## cd68 (Macrosialin), Danio rerio

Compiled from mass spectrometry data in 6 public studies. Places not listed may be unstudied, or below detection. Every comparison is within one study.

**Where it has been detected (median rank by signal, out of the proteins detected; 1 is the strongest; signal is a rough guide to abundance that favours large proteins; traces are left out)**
• gastrointestinal tract [#190 of 1700 (1 study)]
• larval trunk [#1300 of 5700 (1 study)]
• liver [#1800 of 5200 (1 study)]
• embryo [#1800 of 3800 (1 study)]
• sperm [#2500 of 4700 (1 study)]
• PAC2 cells [#3800 of 6400 (1 study)]

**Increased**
• zebrafish PAC2 embryonic cell line cultured cells; day 14 (stationary phase) vs day 8 (exponential phase): 1.8x (n=4)
• zebrafish PAC2 embryonic cell line cultured cells; day 28 (late stationary phase) vs day 4 (early exponential phase): 2.6x (n=3)